# DLG1 – Discs large MAGUK scaffold protein 1, Equus caballus

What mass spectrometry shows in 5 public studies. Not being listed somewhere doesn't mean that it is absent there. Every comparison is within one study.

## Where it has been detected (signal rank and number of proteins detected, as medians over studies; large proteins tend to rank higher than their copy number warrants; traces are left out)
myofibroblasts  no. 650 of 3200 (1 study)
articular cartilage  no. 800 of 3000 (1 study)
left atrium  no. 1500 of 4500 (1 study)
left ventricle  no. 1500 of 4500 (1 study)
right ventricle  no. 1600 of 4600 (1 study)
superficial digital flexor tendon  no. 1700 of 4600 (1 study)
common digital extensor tendon  no. 1800 of 3800 (1 study)
right atrium  no. 1900 of 3900 (2 studies, 1700 to 2000)
deep digital flexor tendon  no. 1900 of 3900 (1 study)